# C31H2.4 (Putative protein C31H2.4), Caenorhabditis elegans [Q18347]

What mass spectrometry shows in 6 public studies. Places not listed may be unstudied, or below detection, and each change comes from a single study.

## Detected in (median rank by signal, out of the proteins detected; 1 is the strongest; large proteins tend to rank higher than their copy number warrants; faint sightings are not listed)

- young adult | no. 3200 of 4900 (1 study)
- L4 larva | no. 4100 of 6000 (1 study)

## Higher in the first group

- whole Caenorhabditis elegans worms; ufd-3 mutant vs wild type: 3.4-fold (n=3)

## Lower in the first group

- insoluble protein aggregates from Caenorhabditis elegans; day 6 vs day 0, wild type: quantified only in wt D0 (n=3)
- whole adult Caenorhabditis elegans worms fed E. coli HT115; adult day 12 vs adult day 2, both control RNAi: quantified only in control day 2 (n=5)
- 1-day-old adult Caenorhabditis elegans wild-type worms; cisplatin (300 ug/ml, 6 h) vs untreated: 2-fold (n=4)